**SPAC1565.02c – Putative Rho GTPase-activating protein C1565.02c in Schizosaccharomyces pombe**

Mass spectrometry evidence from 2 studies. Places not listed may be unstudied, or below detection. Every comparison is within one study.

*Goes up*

* thiamine (4 h, slp1 repression) vs 0 h [fission yeast p41-nmt1:slp1 cells grown in EMM]: 1.9x (n=4)
* thiamine (5 h, slp1 repression) vs 0 h [fission yeast p41-nmt1:slp1 cells grown in EMM]: 2.1x (n=4)
* thiamine (6 h, slp1 repression) vs 0 h [fission yeast p41-nmt1:slp1 cells grown in EMM]: 2.6x (n=4)
* phosphate starvation for 12 h vs phosphate-replete medium [culture medium of Schizosaccharomyces pombe cells grown in defined synthetic medium for 12 h]: 2.8x (n=3)